== Protein changes after LIN28A knockdown in imatinib-resistant human K562 cells ==

LIN28A is an RNA-binding protein that blocks maturation of let-7 microRNAs and binds many mRNAs directly. Imatinib-resistant K562 leukemia cells were transduced with a lentiviral shRNA against LIN28A or a scrambled control, selected with puromycin, and grown without imatinib. The study reports that LIN28A depletion restores imatinib sensitivity.

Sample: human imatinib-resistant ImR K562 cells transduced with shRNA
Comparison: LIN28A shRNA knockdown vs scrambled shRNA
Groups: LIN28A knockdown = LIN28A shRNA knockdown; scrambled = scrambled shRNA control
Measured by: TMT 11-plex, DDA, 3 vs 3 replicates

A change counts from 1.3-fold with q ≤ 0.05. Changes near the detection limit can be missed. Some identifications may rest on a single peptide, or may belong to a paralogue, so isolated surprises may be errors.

Of 5706 proteins tested, 48 were higher and 40 lower in “LIN28A knockdown” than in “scrambled”.

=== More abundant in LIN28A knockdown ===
FAM83A  2.6-fold, 3/3 agree
RCSD1  2.4-fold, 3/3 agree
TSPO  2.3-fold, 3/3 agree
SDE2  1.9-fold, 3/3 agree
SETD7  1.9-fold, 3/3 agree
IFI35  1.8-fold, 3/3 agree
DNASE2  1.8-fold, 3/3 agree
FCHO2  1.7-fold, 3/3 agree
SGPL1  1.7-fold, 3/3 agree
MRPL55  1.6-fold, 3/3 agree
AHSP  1.6-fold, 3/3 agree
TFR2  1.6-fold, 3/3 agree
ACADS  1.5-fold, 3/3 agree
ORC5  1.5-fold, 3/3 agree
TMEM245  1.5-fold, 3/3 agree
MAPRE3  1.5-fold, 3/3 agree
BABAM1  1.5-fold, 3/3 agree
PKLR  1.5-fold, 3/3 agree
PPOX  1.5-fold, 3/3 agree
WARS1  1.5-fold, 3/3 agree
VAV1  1.5-fold, 3/3 agree
CTH  1.5-fold, 3/3 agree
PSAT1  1.5-fold, 3/3 agree
CORO1A  1.5-fold, 3/3 agree
IDH1  1.4-fold, 3/3 agree
COMT  1.4-fold, 3/3 agree
KMT2C  1.4-fold, 3/3 agree
PHGDH  1.4-fold, 3/3 agree
ADD2  1.4-fold, 3/3 agree
TFRC  1.4-fold, 3/3 agree
SLC7A5  1.4-fold, 3/3 agree
ALDH1L2  1.4-fold, 3/3 agree
HMBS  1.4-fold, 3/3 agree
ATP5IF1  1.4-fold, 3/3 agree
TES  1.4-fold, 3/3 agree
MAGED2  1.4-fold, 3/3 agree
GFUS  1.4-fold, 3/3 agree
LIG3  1.3-fold, 3/3 agree
RNH1  1.3-fold, 3/3 agree
EPB41  1.3-fold, 3/3 agree
HACL1  1.3-fold, 3/3 agree
NFE2  1.3-fold, 3/3 agree
STXBP1  1.3-fold, 3/3 agree
LONP1  1.3-fold, 3/3 agree
CYRIB  1.3-fold, 3/3 agree
TGM2  1.3-fold, 3/3 agree
ERAP1  1.3-fold, 3/3 agree
PCK2  1.3-fold, 3/3 agree

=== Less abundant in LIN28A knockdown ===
CA2  2.8-fold, 3/3 agree
SLC2A3  2.8-fold, 3/3 agree
CALB1  2.2-fold, 3/3 agree
RAB27B  2.1-fold, 3/3 agree
NDRG2  1.9-fold, 3/3 agree
UBE2E3  1.9-fold, 3/3 agree
SLC38A2  1.8-fold, 3/3 agree
COMMD4  1.8-fold, 3/3 agree
SERPINB9  1.6-fold, 3/3 agree
TOR1AIP2  1.6-fold, 3/3 agree
ITM2A  1.6-fold, 3/3 agree
CREG1  1.6-fold, 3/3 agree
RPS29  1.6-fold, 3/3 agree
ABCB1  1.6-fold, 3/3 agree
SREBF1  1.6-fold, 3/3 agree
ATP5MC1  1.5-fold, 3/3 agree
KRT18  1.5-fold, 3/3 agree
PAIP2  1.5-fold, 3/3 agree
SARG  1.5-fold, 3/3 agree
KRT8  1.5-fold, 3/3 agree
NACC1  1.5-fold, 3/3 agree
SAMSN1  1.4-fold, 3/3 agree
DIABLO  1.4-fold, 3/3 agree
FABP5  1.4-fold, 3/3 agree
KIF4A  1.4-fold, 3/3 agree
SETD3  1.4-fold, 3/3 agree
SH3BGRL3  1.4-fold, 3/3 agree
CD44  1.4-fold, 3/3 agree
LGALS1  1.4-fold, 3/3 agree
GCC2  1.4-fold, 3/3 agree
ZC3H15  1.4-fold, 3/3 agree
IGF2BP1  1.3-fold, 3/3 agree
SUPT16H  1.3-fold, 3/3 agree
CAVIN1  1.3-fold, 3/3 agree
SERPINB1  1.3-fold, 3/3 agree
BRD9  1.3-fold, 3/3 agree
RPL26  1.3-fold, 3/3 agree
SSRP1  1.3-fold, 3/3 agree
PTPRC  1.3-fold, 3/3 agree
KPNA2  1.3-fold, 3/3 agree

LIN28A itself was not detected, so the depth of knockdown cannot be read from these data. Carbonic anhydrase 2, the glucose transporter GLUT3, the amino acid transporter SLC38A2 and the drug efflux pump ABCB1 decrease. Erythroid proteins such as AHSP, PKLR, PPOX and TFR2 increase.